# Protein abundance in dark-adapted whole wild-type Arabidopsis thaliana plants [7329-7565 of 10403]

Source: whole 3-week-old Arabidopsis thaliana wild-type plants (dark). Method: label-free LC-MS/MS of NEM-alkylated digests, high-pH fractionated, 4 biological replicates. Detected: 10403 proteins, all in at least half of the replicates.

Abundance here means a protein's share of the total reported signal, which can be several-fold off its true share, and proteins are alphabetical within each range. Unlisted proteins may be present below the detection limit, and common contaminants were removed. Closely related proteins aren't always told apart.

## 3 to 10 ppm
Metalloendoproteinase 3-MMP (3MMP); Isovalerate--CoA ligase AAE2 (AAE2); AP-1 complex subunit sigma-1 (AAP19-1); ABC transporter C family member 1 (ABCC1); ABC transporter G family member 11 (ABCG11); P-loop containing nucleoside triphosphate hydrolases superfamily protein (ABCI21); ADP-ribosylation factor GTPase-activating protein AGD12 (AGD12); DNA N(6)-methyladenine demethylase ALKBH1C (ALKBH1C); AP-2 complex subunit alpha-1 (ALPHA-ADR); Associated molecule with the SH3 domain of STAM 3 (AMSH3); AT4G36640 protein (AP22.47); Beta-adaptin-like protein (AP4B); Calcium-dependent mitochondrial ATP-magnesium/phosphate carrier protein 3 (APC3); Rac-like GTP-binding protein ARAC5 (ARAC5); ADP-ribosylation factor-like protein 8c (ARL8C); Actin-related protein 2/3 complex subunit 5A (ARPC5A); Asparagine synthetase [glutamine-hydrolyzing] (ASN3); Uncharacterized protein At1g03900 (At1g03900); tRNA pseudouridine synthase (At1g09800); Pre-mRNA-processing factor 17 (At1g10580).
T-complex protein 11 (At1g22930); ECA1 gametogenesis related family protein (At1g44191); 50S ribosomal protein L22, chloroplastic (At1g52370); FLYWCH-type domain-containing protein (At1g53265); Calcineurin-like metallo-phosphoesterase superfamily protein (At1g53710); Cullin-like protein 3 (At1g59800); COMPLEX 1 LYR-like protein (AT1G65032); NAD(P)-binding Rossmann-fold superfamily protein (At1g66130); Uncharacterized aarF domain-containing protein kinase At1g71810, chloroplastic (At1g71810); Endosomal targeting BRO1-like domain-containing protein (At1g73390); Protein Abitram (At1g75980); RNA-binding (RRM/RBD/RNP motifs) family protein (At1g78260); EP1-like glycoprotein 4 (At1g78860); DUF7734 domain-containing protein (At2g01755); Putative pentatricopeptide repeat-containing protein At2g02150 (At2g02150); Ubiquinone biosynthesis protein COQ4 homolog, mitochondrial (At2g03690); Expressed protein (At2g19390); At2g24395 (At2g24395); Putative tRNA pseudouridine synthase (At2g30320); At3g04090 (At2g30960).
At2g43540 (At2g43540); UPF0565 protein C2orf69 homolog (At2g44850); ATP synthase E chain (At3g01130); ATP-dependent DNA helicase At3g02060, chloroplastic (At3g02060); tRNA (guanine(26)-N(2))-dimethyltransferase 2 (At3g02320); Signal transducer, putative (DUF3550/UPF0682) (At3g03570); Cytochrome P450 family protein (At3g06150); Probable protein phosphatase 2C 35 (At3g06270); 50S ribosomal protein L33, chloroplastic (At3g06320); AT3G15770 protein (At3g15770); Coatomer subunit beta' (At3g15980); Threonyl and alanyl tRNA synthetase second additional domain-containing protein (At3g16565); PHD finger family protein (AT3G17460); TATA box-binding protein associated factor RNA polymerase I subunit C (AT3G18310); Large ribosomal RNA subunit accumulation protein YCED homolog 1, chloroplastic (At3g19810); Mitochondrial substrate carrier family protein (At3g21390); HAT transposon superfamily (AT3G22220); Alpha/beta-Hydrolases superfamily protein (At3g23540); At3g26850 (At3g26850); DNA-binding protein (At3g28020).
TRAF-like superfamily protein (At3g44805); RING/FYVE/PHD-type zinc finger family protein (At3g52100); tRNA (guanine(37)-N(1))-methyltransferase 1 (At3g56120); Metal ion-binding protein (At3g62010); Uncharacterized protein At4g06744 (At4g06744); Transmembrane protein (At4g10140); AT4g13180/F17N18_70 (At4g13180); CASP-like protein 1E1 (At4g15630); Glycine-rich protein (At4g21620); PHD finger protein-like protein (At4g23860); Dihydrofolate reductase (At4g24380); Oxidoreductase/transition metal ion-binding protein (DUF3531) (AT4G29400); Pentatricopeptide repeat-containing protein At4g30825, chloroplastic (At4g30825); Coatomer subunit beta (At4g31480); Paramyosin-like protein (At4g32560); UPF0496 protein At4g34320 (At4g34320); Dentin sialophosphoprotein-like protein (At5g07940); Putative RNA methyltransferase At5g10620 (At5g10620); At5g11330 (At5g11330); Regulator of chromosome condensation (RCC1) family with FYVE zinc finger domain-containing protein (At5g12350).
CCCH-type zinc fingerfamily protein with RNA-binding domain-containing protein (At5g12440); Zinc finger CCCH domain-containing protein 56 (At5g12850); Proline-tRNA ligase (DUF1680) (At5g12960); Pentatricopeptide repeat-containing protein At5g13770, chloroplastic (At5g13770); 2-alkenal reductase [NAD(P)(+)] (At5g17000); Protein kinase superfamily protein (At5g22050); Mediator-associated protein 3 (At5g42060); AT5G44290 protein (At5g44290); Berberine bridge enzyme-like 25 (At5g44390); Dbj|BAA83359.1 (At5g52180); 28S ribosomal S34 protein (AT5G52370); Probably inactive leucine-rich repeat receptor-like protein kinase At5g58150 (At5g58150); Pentatricopeptide repeat-containing protein At5g21222 (ATC401); AUTOPHAGY 6 (ATG6); AUGMIN subunit 6 (AUG6); Aurora kinase (AUR2); Inactive beta-amylase 9 (BAM9); Beta-galactosidase 13 (BGAL13); Transcription factor bHLH81 (BHLH81); Serine/threonine-protein kinase BSK6 (BSK6).
Serine/threonine-protein kinase BSK8 (BSK8); Basic leucine zipper 63 (BZIP63); Cytochrome P450, family 81, subfamily D, polypeptide 5 (C7A10.40); KDEL-tailed cysteine endopeptidase CEP2 (CEP2); Protein CONSERVED IN THE GREEN LINEAGE AND DIATOMS 27, chloroplastic (CGLD27); Clathrin heavy chain 2 (CHC2); Casein kinase II subunit beta (CKB2); Casein kinase 1-like protein 2 (CKL2); Carlactonoate CLA methyltransferase (CLAMT); CLP protease regulatory subunit CLPX3, mitochondrial (CLPX3); Probable cyclic nucleotide-gated ion channel 3 (CNGC3); Cyclic pyranopterin monophosphate synthase, mitochondrial (CNX3); Coilin (COIL); FAD/NAD(P)-binding oxidoreductase family protein (CTF2A); Cyclin-T1-4 (CYCT1-4); P-loop containing nucleoside triphosphate hydrolases superfamily protein (DAA1); Debranching enzyme 1 (DBR1); Diacylglycerol kinase 7 (DGK7); SBP (S-ribonuclease binding protein) family protein (DL4875C); Dof zinc finger protein DOF5.1 (DOF5.1).
Dof zinc finger protein DOF5.4 (DOF5.4); Double-stranded RNA-binding protein 1 (DRB1); S-adenosyl-L-methionine-dependent methyltransferases superfamily protein (DRM3); Calcium-transporting ATPase 4, endoplasmic reticulum-type (ECA4); Protein ECS1 (ECS1); Evolutionarily conserved C-terminal region 8 (ECT8); Elongator complex protein 2 (ELP2); Exocyst subunit Exo70 family protein (EXO70E1); F17F16.6 protein (F17F16.6); F7A19.14 protein (F7A19.14); Delta(12)-fatty-acid desaturase (FAD2); Fasciclin-like arabinogalactan protein 18 (FLA18); LRR receptor-like serine/threonine-protein kinase FLS2 (FLS2); Gamma carbonic anhydrase-like 2, mitochondrial (GAMMACAL2); Gene1000 protein (gene1000); Acyltransferase GLAUCE (GLC); Glucosamine 6-phosphate N-acetyltransferase (GNA1); GCN5-related N-acetyltransferase 9 (GNAT9); 2,3-bisphosphoglycerate-dependent phosphoglycerate mutase 1 (gpmA1); Zinc finger CCCH domain-containing protein 37 (HUA1).
Isocitrate dehydrogenase [NAD] regulatory subunit 3, mitochondrial (IDH3); Inositol-3-phosphate synthase isozyme 2 (IPS2); IQ domain-containing protein IQM3 (IQM3); Binding protein (ISI1); Jacalin-related lectin 20 (JAL20); 2-oxoglutarate (2OG) and Fe(II)-dependent oxygenase superfamily protein (JOX2); Homeobox knotted-like protein (KNAT2); Kinesin-like protein 1 (KP1); Cyclin-dependent kinase inhibitor 4 (KRP4); Putative L-type lectin-domain containing receptor kinase I.4 (LECRK14); Phosphoglucan phosphatase LSF1, chloroplastic (LSF1); Probable helicase MAGATAMA 3 (MAA3); Methyl-CpG-binding domain-containing protein 6 (MBD6); DNA replication licensing factor MCM3 (MCM3); Mediator of RNA polymerase II transcription subunit 14 (MED14); 2-phytyl-1,4-beta-naphthoquinone methyltransferase, chloroplastic (MENG); Transmembrane protein, putative (DUF594) (MFC19.14); Nucleic acid-binding protein (MGN6.19); glucose-6-phosphate 1-epimerase (MJB24.14); FAD-dependent oxidoreductase family protein (MJE7.7).
Fanconi anemia group D2 protein (MLP3.2); At5g43140 (MMG4.17); Alpha/beta-Hydrolases superfamily protein (MNA5.13); At5g52980 (MNB8.4); Monosaccharide-sensing protein 1 (MSSP1); N(6)-adenosine-methyltransferase MT-A70-like (MTA); DUF295 domain-containing protein (MXC20.17); Transcription factor MYB73 (MYB73); Malic enzyme (NADP-ME1); L-ornithine N5-acetyltransferase NATA1 (NATA1); Serine/threonine-protein kinase Nek6 (NEK6); RNA helicase (NIH); Protein NRT1/ PTR FAMILY 8.1 (NPF8.1); Nitrate regulatory gene2 protein (NRG2); Protein NTM1-like 9 (NTL9); Nudix hydrolase (NUDT2); Nuclear pore complex protein NUP133 (NUP133); Nuclear pore complex protein NUP43 (NUP43); Protein OXIDATIVE STRESS 3 LIKE 1 (O3L1); Hyperosmolality-gated Ca2+ permeable channel 1.1 (OSCA1).
OVARIAN TUMOR DOMAIN-containing deubiquitinating enzyme 11 (OTU11); Protein PARALOG OF AIPP2 (PAIPP2); Pantothenate kinase 1 (PANK1); Nuclear poly(A) polymerase 1 (PAPS1); Very-long-chain (3R)-3-hydroxyacyl-CoA dehydratase (PAS2); Probable protein S-acyltransferase 13 (PAT13); Serine/threonine-protein kinase PBL27 (PBL27); Protein PHOTOPERIODIC CONTROL OF HYPOCOTYL 1 (PCH1); Putative pentatricopeptide repeat-containing protein At3g49142 (PCMP-H77); Plastid division protein PDV1 (PDV1); ATP-dependent 6-phosphofructokinase 7 (PFK7); Probable pectate lyase 13 (PMR6); Serine/threonine-protein phosphatase PP2A-1 catalytic subunit (PP2A1); Probable histone-arginine methyltransferase 1.3 (PRMT13); Phosphatidylserine decarboxylase proenzyme 3 (PSD3); Protein PSK SIMULATOR 3 (PSI3); Putative U-box domain-containing protein 58 (PUB58); 5-amino-6-(5-phospho-D-ribitylamino)uracil phosphatase, chloroplastic (PYRP2); Sulfhydryl oxidase 1 (QSOX1); Ras-related protein RABA5b (RABA5B).
Small ribosomal subunit protein RACK1y (RACK1B); RHOMBOID-like protein 4 (RBL4); DEAD-box ATP-dependent RNA helicase 36 (RH36); 18S rRNA (guanine-N(7))-methyltransferase RID2 (RID2); Receptor-like protein 19 (RLP19); Ribonuclease II, chloroplastic/mitochondrial (RNR1); Large ribosomal subunit protein uL15x (RPL27AC); Disease resistance protein RPP2A (RPP2A); Probable disease resistance RPP8-like protein 4 (RPP8L4); Small ribosomal subunit protein uS19z (RPS15B); Mitochondrial substrate carrier family protein (SAMTL); Peptidyl serine alpha-galactosyltransferase (SERGT1); F-box protein SKIP28 (SKIP28); Protein STRUBBELIG-RECEPTOR FAMILY 3 (SRF3); Sugar transport protein 1 (STP1); Dolichyl-diphosphooligosaccharide--protein glycosyltransferase subunit STT3B (STT3B); Sucrose transport protein SUC1 (SUC1); Histone-lysine N-methyltransferase, H3 lysine-9 specific SUVH6 (SUVH6); Rho GTPase-activating gacO-like protein (T10K17.140); T17J13.180.
tRNA(adenine(34)) deaminase, chloroplastic (TADA); Protein trichome birefringence-like 37 (TBL37); Transcription factor TCP13 (TCP13); TGACG motif-binding factor 6 (TGA6); Serine/threonine-protein phosphatase PP1 isozyme 1 (TOPP1); Protein TOPLESS (TPL); At4g11990 (TPXL2); Uric acid degradation bifunctional protein TTL (TTL); Zinc knuckle (CCHC-type) family protein (TZP); Ubiquitin-conjugating enzyme E2 30 (UBC30); Uridine kinase-like protein 4 (UKL4); UDP-glucuronate decarboxylase (UXS6); Vacuolar protein sorting-associated protein 26A (VPS26A); Major Facilitator Superfamily with SPX (SYG1/Pho81/XPR1) domain-containing protein (VPT1); Wall-associated receptor kinase-like 9 (WAKL9); YbaK/aminoacyl-tRNA synthetase-associated domain-containing protein (Z97341.16); Myosin heavy chain-related protein (ZYP1A).